## PF3D7_1426000 (60S ribosomal protein L21), Plasmodium falciparum [Q8ILK3]

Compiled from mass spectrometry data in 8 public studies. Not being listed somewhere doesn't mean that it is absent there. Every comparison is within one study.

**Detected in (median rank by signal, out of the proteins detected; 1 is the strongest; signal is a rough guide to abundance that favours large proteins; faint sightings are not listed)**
- cultured cells: #130 of 3500 (3 studies, 94 to 390)
- asexual blood stage (Plasmodium falciparum with Homo sapiens): #250 of 5900 (1 study)
- gametocytes: #410 of 4300 (1 study)
- cultured cells (Plasmodium falciparum with Homo sapiens): #330 of 2500 (1 study)
- stage V gametocytes: #580 of 2300 (1 study)

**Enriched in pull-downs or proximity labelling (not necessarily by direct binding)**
- PfAP2-P-3HA pull-down vs control pull-down, in anti-HA immunoprecipitates from Plasmodium falciparum DiCre clone II3 parasites in human erythrocytes at 16 h post-invasion: 2.2x (n=3)
- Md1-TurboID with biotin vs untagged wild type, in streptavidin pull-downs from Plasmodium falciparum NF54 gametocytes: quantified only in Md1-TurboID +biotin (n=3)